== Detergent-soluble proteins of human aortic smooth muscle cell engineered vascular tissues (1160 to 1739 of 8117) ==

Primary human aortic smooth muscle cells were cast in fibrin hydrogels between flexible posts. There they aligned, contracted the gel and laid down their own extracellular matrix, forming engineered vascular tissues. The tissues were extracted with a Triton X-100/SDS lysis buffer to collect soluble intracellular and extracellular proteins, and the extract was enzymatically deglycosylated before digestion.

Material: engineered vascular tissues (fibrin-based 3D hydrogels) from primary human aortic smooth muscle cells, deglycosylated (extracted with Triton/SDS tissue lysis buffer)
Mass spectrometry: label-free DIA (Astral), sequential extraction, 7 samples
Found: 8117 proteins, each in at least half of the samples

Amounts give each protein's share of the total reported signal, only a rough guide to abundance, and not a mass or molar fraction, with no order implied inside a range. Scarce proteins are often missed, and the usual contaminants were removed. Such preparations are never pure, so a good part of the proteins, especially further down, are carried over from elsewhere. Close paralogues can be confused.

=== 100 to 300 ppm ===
ABCD3: usual location: peroxisome; ABCE1: usual location: cytoplasm and mitochondrion; ABCF1: usual location: cytoplasm and nucleus; ABHD10: usual location: mitochondrion; ABI1: usual location: cytoplasm and nucleus; ACAA1: usual location: peroxisome; ACADM: usual location: mitochondrion; ACBD3: usual location: Golgi and mitochondrion; ACOT1: usual location: cytoplasm and cytosol; ACTBL2: usual location: cytoplasm and cytoskeleton; ADK: usual location: nucleus and cytoplasm; AGFG1: usual location: nucleus and cytoplasmic vesicle; AGK: usual location: mitochondrion.
AHCYL2: usual location: cytoplasm and microsome; AIMP1: usual location: nucleus and cytoplasm; AIP: usual location: cytoplasm; ALDH1B1: usual location: mitochondrion; ALDH1L1: usual location: cytoplasm and cytosol; ALDH3A2: usual location: microsome membrane and endoplasmic reticulum; ALDH9A1: usual location: cytoplasm and cytosol; ALDOC; AMPD2; API5: usual location: nucleus and cytoplasm; ARAF; ARL1: usual location: Golgi and membrane; ARPC1A: usual location: cytoplasm and cytoskeleton.
ATP6V1C1: usual location: cytoplasmic vesicle and secretory vesicle; B4GALT1: usual location: Golgi and cell membrane; BAG2; BAG3: usual location: nucleus and cytoplasm; BDH2: usual location: cytoplasm; BLMH: usual location: cytoplasm and cytoplasmic granule; BST1: usual location: cell membrane; C4A: usual location: secreted and synapse; C4B: usual location: secreted and synapse; CACYBP: usual location: nucleus and cytoplasm; CAD: usual location: cytoplasm and nucleus; CBR3: usual location: cytoplasm; CD276: usual location: membrane.
CD47: usual location: cell membrane; CDV3: usual location: cytoplasm; CEP170: usual location: cytoplasm and cytoskeleton; CLTB: usual location: cytoplasmic vesicle membrane and membrane; COL12A1: usual location: secreted and extracellular space; COL14A1: usual location: secreted and extracellular space; COL4A1: usual location: secreted and extracellular space; COL5A2: usual location: secreted and extracellular space; COPE: usual location: cytoplasm and Golgi; COPZ1: usual location: cytoplasm and Golgi; CPSF6: usual location: nucleus and nucleoplasm; CPT1A: usual location: mitochondrion; CRABP2: usual location: cytoplasm and endoplasmic reticulum.
CRAT: usual location: endoplasmic reticulum and peroxisome; CTHRC1: usual location: secreted and extracellular space; CTNNA1: usual location: cytoplasm and cytoskeleton; CTPS1: usual location: cytoplasm and cytosol; DCTD; DDAH2: usual location: cytoplasm and mitochondrion; DENR: usual location: cytoplasm; DIABLO: usual location: mitochondrion and cytoplasm; DNAJA1: usual location: membrane and cytoplasm; DNAJA2: usual location: membrane; DNAJC13: usual location: early endosome and early endosome membrane; DNAJC3: usual location: endoplasmic reticulum; DPM1: usual location: endoplasmic reticulum.
DPP3: usual location: cytoplasm and cytosol; DPYSL3: usual location: cytoplasm and cell projection; DTYMK; DYNC1LI2: usual location: cytoplasm and cytoskeleton; ECHDC1: usual location: cytoplasm and cytosol; ECI2: usual location: mitochondrion and peroxisome; EDF1: usual location: cytoplasm and nucleus; EEF1E1: usual location: cytoplasm and cytosol; EFEMP2: usual location: secreted and extracellular space; EFHD2: usual location: membrane raft; EIF3G: usual location: cytoplasm and nucleus; EIF3H: usual location: cytoplasm; ELOB: usual location: nucleus.
EMD: usual location: nucleus; ENDOD1: usual location: secreted; ESYT2: usual location: cell membrane and endoplasmic reticulum; ETF1: usual location: cytoplasm; FAH; FAM162A: usual location: mitochondrion; FAM98A; FBL: usual location: nucleus and nucleolus; FLOT2: usual location: cell membrane and membrane; FNDC3B: usual location: membrane; FSTL1: usual location: secreted; FUS: usual location: nucleus; FYCO1: usual location: cytoplasmic vesicle and autophagosome.
GALNS: usual location: lysosome; GFUS; GK: usual location: mitochondrion and nucleus; GM2A: usual location: lysosome; GMPPA: usual location: cytoplasm; GMPPB: usual location: cytoplasm; GNA13: usual location: cell membrane and melanosome; GPC6: usual location: cell membrane and secreted; GPS1: usual location: cytoplasm and nucleus; GPX4: usual location: mitochondrion and cytoplasm; GPX7: usual location: secreted; H1-10: usual location: nucleus and chromosome; H6PD: usual location: endoplasmic reticulum.
HEBP1: usual location: cytoplasm; HEBP2: usual location: cytoplasm and mitochondrion; HGF; HGS: usual location: cytoplasm and early endosome membrane; HIBCH: usual location: mitochondrion; HINT1: usual location: cytoplasm and nucleus; HINT2: usual location: mitochondrion; ICAM1: usual location: membrane; IDH3B: usual location: mitochondrion; IER3IP1: usual location: endoplasmic reticulum; IFI30: usual location: secreted and lysosome; IGF2BP3: usual location: nucleus and cytoplasm; IMPA1: usual location: cytoplasm.
IPO4: usual location: cytoplasm and nucleus; ISOC2: usual location: cytoplasm and nucleus; JUP: usual location: cell junction and adherens junction; KANK2: usual location: cytoplasm and mitochondrion; KPNA6; KYAT3; LAMTOR4: usual location: lysosome; LEMD2: usual location: nucleus and cytoplasm; LIN7C: usual location: cell membrane and basolateral cell membrane; LMF2: usual location: endoplasmic reticulum; LNPEP: usual location: cell membrane and secreted; LOXL2: usual location: secreted and extracellular space; LRPAP1: usual location: rough endoplasmic reticulum lumen and endoplasmic reticulum.
LRRC47; LSM8: usual location: nucleus; LYPLA1: usual location: cytoplasm and cell membrane; M6PR: usual location: lysosome; MAN2B2: usual location: secreted; MAP2K2: usual location: cytoplasm and membrane; MAP4K4: usual location: cytoplasm; MAPK3: usual location: cytoplasm and nucleus; MARS1: usual location: cytoplasm and cytosol; MAT2B; MBNL1: usual location: nucleus and cytoplasm; MCTS1: usual location: cytoplasm; ME2: usual location: mitochondrion.
MTHFD1L: usual location: mitochondrion; MTPN: usual location: cytoplasm and nucleus; MXRA8: usual location: cell membrane and cell junction; MYO1C: usual location: cytoplasm and nucleus; NAA15: usual location: cytoplasm and nucleus; NCEH1: usual location: cell membrane and microsome; NDUFA10: usual location: mitochondrion; NDUFA2: usual location: mitochondrion; NDUFA5: usual location: mitochondrion; NDUFB3: usual location: mitochondrion; NENF: usual location: secreted and extracellular space; NES; NIT1: usual location: mitochondrion and cytoplasm.
NPLOC4: usual location: cytoplasm and cytosol; NRP1: usual location: secreted and mitochondrion; NUDT21: usual location: nucleus and cytoplasm; NUDT5: usual location: nucleus; NUMB: usual location: cell membrane and endosome membrane; OCIAD2: usual location: endosome and mitochondrion; OPA1: usual location: mitochondrion; P3H4: usual location: endoplasmic reticulum; PARP4: usual location: cytoplasm and nucleus; PARVA: usual location: cell junction and focal adhesion; PDLIM1: usual location: cytoplasm and cytoskeleton; PDLIM4: usual location: cytoplasm and cytoskeleton; PFDN2: usual location: nucleus and cytoplasm.
PICALM: usual location: cell membrane and membrane; PIP4P2: usual location: late endosome membrane and lysosome; PITPNB: usual location: Golgi and endoplasmic reticulum; PLAUR: usual location: cell membrane and cell projection; PLXNB2: usual location: cell membrane; PML: usual location: nucleus and nucleoplasm; POLR2A: usual location: nucleus and cytoplasm; POR: usual location: endoplasmic reticulum; PPFIBP1: usual location: cytoplasm and cell cortex; PPIL1: usual location: nucleus; PPP2R2A; PPP6C: usual location: mitochondrion and cytoplasm; PREP: usual location: cytoplasm.
PRKAA1: usual location: cytoplasm and nucleus; PRKRA: usual location: cytoplasm and perinuclear region; PRMT1: usual location: nucleus and nucleoplasm; PROCR: usual location: membrane; PSMB1: usual location: cytoplasm and nucleus; PSMB4: usual location: cytoplasm and nucleus; PSMD6; PSMD9; PTGS2: usual location: microsome membrane and endoplasmic reticulum; PTK7: usual location: membrane and cell junction; PTPA: usual location: cytoplasm and nucleus; PTX3: usual location: secreted; PUF60: usual location: nucleus.
PYGL: usual location: cytoplasm and cytosol; RAB21: usual location: endoplasmic reticulum and Golgi; RAB31: usual location: Golgi and early endosome; RAB5B: usual location: cell membrane and early endosome membrane; RAD23A: usual location: nucleus; RANGAP1: usual location: cytoplasm and nucleus; RMDN1: usual location: cytoplasm and cytoskeleton; RPL19: usual location: cytoplasm; RPS29: usual location: cytoplasm and cytosol; RRAGA: usual location: cytoplasm and nucleus; S100A16: usual location: nucleus and nucleolus; SCAMP3: usual location: membrane; SCCPDH.
SCFD1: usual location: cytoplasm and endoplasmic reticulum; SCPEP1: usual location: secreted; SCRN1: usual location: cytoplasm; SCYL1: usual location: cytoplasm and cytoskeleton; SERPINB7: usual location: cytoplasm; SERPINB8: usual location: cytoplasm; SF3A3: usual location: nucleus; SF3B1: usual location: nucleus; SH3GLB1: usual location: cytoplasm and Golgi; SIAE: usual location: lysosome and cytoplasm; SLC25A11: usual location: mitochondrion; SLC30A1: usual location: cell membrane and basolateral cell membrane; SLC35B2: usual location: Golgi.
SLC44A1: usual location: cell membrane and mitochondrion; SMARCA5: usual location: nucleus and chromosome; SMS; SNRNP70: usual location: nucleus and nucleoplasm; SNRPA1: usual location: nucleus; SNRPB/SNRPN: usual location: cytoplasm and cytosol; SNRPF: usual location: cytoplasm and cytosol; SNTB2: usual location: membrane and cytoplasmic vesicle; SNU13: usual location: nucleus and nucleolus; SNX2: usual location: early endosome membrane and cell projection; SNX6: usual location: early endosome and early endosome membrane; SPAG9: usual location: cytoplasm and perinuclear region; SQSTM1: usual location: cytoplasmic vesicle and autophagosome.
SRP54: usual location: nucleus and cytoplasm; SRP68: usual location: cytoplasm and nucleus; SRPRA: usual location: endoplasmic reticulum; SRRT: usual location: nucleus and nucleoplasm; STXBP3: usual location: cytoplasm and cytosol; SUCLG1: usual location: mitochondrion; SYNE1: usual location: nucleus and cytoplasm; TAPBP: usual location: endoplasmic reticulum; TARDBP: usual location: nucleus and cytoplasm; TCIRG1: usual location: membrane; TES: usual location: cytoplasm and cell junction; TIMM9: usual location: mitochondrion; TIMP2: usual location: secreted.
TMEM165: usual location: Golgi; TMEM214: usual location: endoplasmic reticulum; TMPO: usual location: nucleus and chromosome; TMX3: usual location: endoplasmic reticulum; TNS1: usual location: cell surface and cell junction; TOLLIP: usual location: cytoplasm and endosome; TOMM22: usual location: mitochondrion; TOMM40: usual location: mitochondrion; TOR1AIP1: usual location: nucleus; TP53I3; TPM1: usual location: cytoplasm and cytoskeleton; TPP2: usual location: cytoplasm and nucleus; TRAP1: usual location: mitochondrion.
TRIOBP: usual location: nucleus and cytoplasm; TTC1; UAP1: usual location: cytoplasm and cytosol; UBA2: usual location: cytoplasm and nucleus; UBE2Z: usual location: cytoplasm and nucleus; UQCRFS1: usual location: mitochondrion; UQCRH: usual location: mitochondrion; UQCRQ: usual location: mitochondrion; USP9X: usual location: cytoplasm and cytosol; VTA1: usual location: cytoplasm and endosome membrane; WDFY1: usual location: early endosome; WLS: usual location: Golgi and cytoplasmic vesicle membrane; YAP1: usual location: cytoplasm and nucleus.
YBX1: usual location: cytoplasm and nucleus.

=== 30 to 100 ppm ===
ABI3BP: usual location: secreted; ABRACL; ACIN1: usual location: nucleus and nucleoplasm; ACOX1: usual location: peroxisome; ACSL1: usual location: mitochondrion and peroxisome; ACY1: usual location: cytoplasm; ADAR: usual location: cytoplasm and nucleus; ADPGK: usual location: secreted.
ADRM1: usual location: cytoplasm and nucleus; ADSL; AFG3L2: usual location: mitochondrion; AGPS: usual location: peroxisome; AIDA; AKR1C2: usual location: cytoplasm and cytosol; ALAD: usual location: cytoplasm and cytosol; ANO10: usual location: cell membrane.
ANTXR2: usual location: cell membrane and endoplasmic reticulum; APOL2: usual location: cytoplasm; ARHGEF1: usual location: cytoplasm and membrane; ARL2: usual location: mitochondrion and cytoplasm; ARL6IP1: usual location: endomembrane system and endoplasmic reticulum; ARL8A: usual location: late endosome membrane and lysosome; ARMC9: usual location: cytoplasm and cytoskeleton; ASS1: usual location: cytoplasm and cytosol.
ATF1: usual location: nucleus; ATP13A1: usual location: endoplasmic reticulum; ATP2B1: usual location: cell membrane and basolateral cell membrane; ATP6V1F: usual location: cytoplasmic vesicle and secretory vesicle; BPNT2: usual location: Golgi; BTF3: usual location: cytoplasm and nucleus; C3: usual location: secreted and cell surface; CASP3: usual location: cytoplasm.
CAT: usual location: peroxisome; CCAR2: usual location: nucleus and cytoplasm; CCDC124: usual location: cytoplasm and cytoskeleton; CCDC22: usual location: endosome and cytoplasm; CCN1: usual location: secreted; CCN2: usual location: secreted and extracellular space; CD109: usual location: cell membrane; CD248: usual location: membrane.
CDH13: usual location: cell membrane and cytoplasm; CDIPT: usual location: endoplasmic reticulum and cell membrane; CEMIP: usual location: nucleus and cytoplasm; CHP1: usual location: nucleus and cytoplasm; CIRBP: usual location: nucleus and nucleoplasm; CLCN7: usual location: lysosome; CLPTM1: usual location: membrane; COA3: usual location: mitochondrion.
COL4A2: usual location: secreted and extracellular space; COL5A1: usual location: secreted and extracellular space; COL8A1: usual location: secreted and extracellular space; COPG2: usual location: cytoplasm and cytosol; COPS3: usual location: cytoplasm and nucleus; COPS5: usual location: cytoplasm and cytosol; COPS6: usual location: nucleus and cytoplasm; COPS8: usual location: cytoplasm and nucleus.
COPZ2: usual location: cytoplasm and endoplasmic reticulum; COX6A1: usual location: mitochondrion; CREG1: usual location: secreted; CRELD1: usual location: membrane; CRLF1: usual location: secreted; CSDE1: usual location: cytoplasm and stress granule; CSNK2B: usual location: nucleus; CSPG4: usual location: cell membrane and apical cell membrane.
CTBP1: usual location: cytoplasm and nucleus; CTNND1: usual location: cell junction and adherens junction; CUL4B: usual location: cytoplasm and nucleus; CYC1: usual location: mitochondrion; CYFIP1: usual location: cytoplasm and perinuclear region; CZIB; DAB2: usual location: cytoplasm and cytoplasmic vesicle; DAZAP1: usual location: cytoplasm and nucleus.
DBI: usual location: endoplasmic reticulum and Golgi; DCTN4: usual location: cytoplasm and cytoskeleton; DDX19A: usual location: cytoplasm and nucleus; DERL1: usual location: endoplasmic reticulum; DHCR7: usual location: endoplasmic reticulum; DHRS1: usual location: endoplasmic reticulum; DHX15: usual location: nucleus and nucleolus; DKC1: usual location: nucleus and nucleolus.
DNAJB11: usual location: endoplasmic reticulum; DNPEP: usual location: cytoplasm; DPM3: usual location: endoplasmic reticulum; DPP9: usual location: cytoplasm and cytosol; DRG2: usual location: nucleus and cytoplasm; DUSP3: usual location: nucleus and cytoplasm; EDC4: usual location: cytoplasm and p-body; EGFR: usual location: cell membrane and endoplasmic reticulum.
EHD4: usual location: early endosome membrane and recycling endosome membrane; EIF3J: usual location: cytoplasm; EIF4EBP1: usual location: cytoplasm and nucleus; EML1: usual location: cytoplasm and perinuclear region; EML2: usual location: cytoplasm and cytoskeleton; ERH: usual location: nucleus; ETFDH: usual location: mitochondrion; FAM120A: usual location: cytoplasm and cell membrane.
FERMT3: usual location: cell projection and podosome; FLII: usual location: nucleus and cytoplasm; FXR2: usual location: cytoplasm and cytoplasmic ribonucleoprotein granule; G3BP2: usual location: cytoplasm and stress granule; GALM: usual location: cytoplasm; GATD3: usual location: mitochondrion; GCSH: usual location: mitochondrion; GGT5: usual location: membrane.
GJA1: usual location: cell membrane and cell junction; GMPR2; GNAQ: usual location: cell membrane and Golgi; GNPDA2: usual location: cytoplasm; GOLGA2: usual location: Golgi and endoplasmic reticulum; GREM1: usual location: secreted; GSDME: usual location: cell membrane and cytoplasm; GSTM3: usual location: cytoplasm.
GUK1: usual location: photoreceptor inner segment and cytoplasm; HDAC1: usual location: nucleus; HMGB3: usual location: nucleus and chromosome; HMGCL: usual location: mitochondrion and peroxisome; HNRNPA0: usual location: nucleus; IAH1; IDE: usual location: cytoplasm and cytosol; IDH3G: usual location: mitochondrion.
IFI16: usual location: nucleus and cytoplasm; ILVBL: usual location: endoplasmic reticulum; INF2: usual location: cytoplasm and perinuclear region; IPO7: usual location: cytoplasm and nucleus; IST1: usual location: cytoplasmic vesicle and cytoplasm; ITPR3: usual location: endoplasmic reticulum and cytoplasmic vesicle; KLC4: usual location: cytoplasm and cytoskeleton; KYNU: usual location: cytoplasm and cytosol.
LACTB: usual location: mitochondrion; LAMB2: usual location: secreted and extracellular space; LIPA: usual location: lysosome; LMO7; LNPK: usual location: endoplasmic reticulum; LPP: usual location: nucleus and cytoplasm; LSM2: usual location: nucleus; MAGED2.
MAGOH: usual location: nucleus and cytoplasm; MANBA: usual location: lysosome; MAP1LC3B2/MAP1LC3B: usual location: cytoplasmic vesicle and autophagosome membrane; MAP1S: usual location: nucleus and cytoplasm; MAP7D1: usual location: cytoplasm and cytoskeleton; MAPKAPK2: usual location: cytoplasm and nucleus; MARCKSL1: usual location: cytoplasm and cytoskeleton; MAVS: usual location: mitochondrion and peroxisome.
MFAP2: usual location: secreted and extracellular space; MFSD10: usual location: nucleus and cell membrane; MIA3: usual location: endoplasmic reticulum; MICOS13: usual location: mitochondrion; MINPP1: usual location: endoplasmic reticulum and secreted; MMUT: usual location: mitochondrion and cytoplasm; MOB1B: usual location: cytoplasm and nucleus; MPZL1: usual location: membrane.
MRPL58: usual location: mitochondrion; MRPS23: usual location: mitochondrion; MRPS28: usual location: mitochondrion; MT-ATP6: usual location: mitochondrion; MVD: usual location: cytoplasm; MYG1: usual location: nucleus and nucleoplasm; MYO1B; NAE1: usual location: cell membrane.
NASP: usual location: cytoplasm and nucleus; NDUFA12: usual location: mitochondrion; NDUFB1: usual location: mitochondrion; NDUFB9: usual location: mitochondrion; NDUFC2: usual location: mitochondrion; NDUFS5: usual location: mitochondrion; NECAP2: usual location: cytoplasmic vesicle and clathrin-coated vesicle membrane; NEK7: usual location: nucleus and cytoplasm.
NFIC: usual location: nucleus; NHP2: usual location: nucleus and nucleolus; NIF3L1: usual location: cytoplasm and nucleus; NIPSNAP1: usual location: mitochondrion; NOP58: usual location: nucleus and nucleolus; NPEPL1; NUP205: usual location: nucleus and nuclear pore complex; NUP54: usual location: nucleus and nuclear pore complex.
OGA: usual location: nucleus and cytoplasm; OSBP: usual location: cytoplasm and cytosol; PAFAH1B3: usual location: cytoplasm; PCK2: usual location: mitochondrion; PCYT1A: usual location: cytoplasm and cytosol; PDE3A: usual location: membrane and cytoplasm; PDXDC1; PEF1: usual location: cytoplasm and endoplasmic reticulum.
PFAS: usual location: cytoplasm; PFDN1; PFDN5: usual location: nucleus and cytoplasm; PFKM: usual location: cytoplasm; PHLDB1; PHPT1: usual location: cytoplasm; PLAT: usual location: secreted and extracellular space; PLIN2: usual location: membrane and lipid droplet.
PLPBP; PMPCB: usual location: mitochondrion; PNN: usual location: nucleus and cell junction; POTEI; PPIC: usual location: cytoplasm; PPID: usual location: cytoplasm and nucleus; PPIH: usual location: nucleus and cytoplasm; PPM1G: usual location: cytoplasm and membrane.
PPME1; PPP1R12A: usual location: cytoplasm and cytoskeleton; PPP2R5D: usual location: cytoplasm and nucleus; PPT1: usual location: lysosome and secreted; PRKACA: usual location: cytoplasm and cell membrane; PRKCA: usual location: cytoplasm and cell membrane; PRPS1; PSAT1.
PSMB5: usual location: cytoplasm and nucleus; PSMB8: usual location: cytoplasm and nucleus; PTPN23: usual location: nucleus and cytoplasm; PURA: usual location: nucleus; PYCARD: usual location: cytoplasm and inflammasome; PYCR2: usual location: cytoplasm and mitochondrion; QDPR; QKI: usual location: nucleus and cytoplasm.
RAB23: usual location: cell membrane and cytoplasm; RAB34: usual location: cytoplasm and Golgi; RAB9A: usual location: cell membrane and endoplasmic reticulum; RABAC1: usual location: cell membrane and cytoplasm; RANBP2: usual location: nucleus and nuclear pore complex; RANBP3: usual location: cytoplasm and nucleus; RBBP7: usual location: nucleus; RBM12: usual location: nucleus.
RBM39: usual location: nucleus; RCC1: usual location: nucleus and chromosome; RCN2: usual location: endoplasmic reticulum; RER1: usual location: Golgi; RNPS1: usual location: nucleus and cytoplasm; ROCK1: usual location: cytoplasm and cytoskeleton; RPLP1; RPS15: usual location: cytoplasm.
RPS27L; RTCA: usual location: nucleus and nucleoplasm; SACM1L: usual location: endoplasmic reticulum and Golgi; SAE1: usual location: nucleus; SAFB: usual location: nucleus; SDF4: usual location: Golgi and cytoplasm; SELENOM: usual location: cytoplasm and perinuclear region; SEPHS1: usual location: cell membrane and nucleus.
SEPTIN10: usual location: cytoplasm and cytoskeleton; SERPINB2: usual location: cytoplasm and secreted; SGTA: usual location: cytoplasm and nucleus; SKIC2: usual location: nucleus and cytoplasm; SLC14A1: usual location: cell membrane and basolateral cell membrane; SLC17A5: usual location: basolateral cell membrane and cytoplasmic vesicle; SLC1A5: usual location: cell membrane and melanosome; SLC25A13: usual location: mitochondrion.
SLC30A9: usual location: mitochondrion and nucleus; SLC44A2: usual location: cell membrane and mitochondrion; SLIRP: usual location: mitochondrion and nucleus; SLK: usual location: cytoplasm; SMU1: usual location: cytoplasm and nucleus; SNAP23: usual location: cell membrane and synapse; SNRNP40: usual location: nucleus; SORD: usual location: mitochondrion and cell projection.
SP140L; SPCS3: usual location: endoplasmic reticulum; SPR: usual location: cytoplasm; SSRP1: usual location: nucleus and nucleolus; STAM: usual location: cytoplasm and early endosome membrane; STAT3: usual location: cytoplasm and nucleus; STAT6: usual location: cytoplasm and nucleus; STX12: usual location: endosome membrane and Golgi.
STX8: usual location: membrane; STXBP1: usual location: cytoplasm and cytosol; SUGT1: usual location: cytoplasm and nucleus; SUN2: usual location: nucleus and endosome membrane; SWAP70: usual location: cytoplasm and cell membrane; TBL2; TCERG1: usual location: nucleus; TENM4: usual location: cell membrane and cell projection.
TFG: usual location: endoplasmic reticulum; THOC5: usual location: nucleus and cytoplasm; THYN1: usual location: nucleus; TIMM10: usual location: mitochondrion; TIMM44: usual location: mitochondrion; TIPRL: usual location: cytoplasm; TM9SF4: usual location: membrane and Golgi; TMA7.
TMED1: usual location: cell membrane and endoplasmic reticulum; TMEM258: usual location: membrane and endoplasmic reticulum; TMOD3: usual location: cytoplasm and cytoskeleton; TMTC3: usual location: membrane and endoplasmic reticulum; TOP1: usual location: nucleus and nucleolus; TRAPPC3: usual location: Golgi and endoplasmic reticulum; TRMT10C: usual location: mitochondrion; TSN: usual location: cytoplasm and nucleus.
TWF1: usual location: cytoplasm and cytoskeleton; U2AF1: usual location: nucleus; UAP1L1; UBA6; UBAP2L: usual location: nucleus and chromosome; UBE2K: usual location: cytoplasm; UBFD1; UBQLN4: usual location: nucleus and cytoplasm.
UBR4: usual location: cytoplasm and cytoskeleton; UFD1: usual location: nucleus and cytoplasm; UQCRB: usual location: mitochondrion; UROD: usual location: cytoplasm and cytosol; VAMP3: usual location: early endosome membrane and recycling endosome membrane; VASN: usual location: membrane and secreted; WASL: usual location: cytoplasm and cytoskeleton; YBX3: usual location: cytoplasm and nucleus.
ZFYVE19: usual location: cytoplasm and cytoskeleton; ZMPSTE24: usual location: endoplasmic reticulum and nucleus.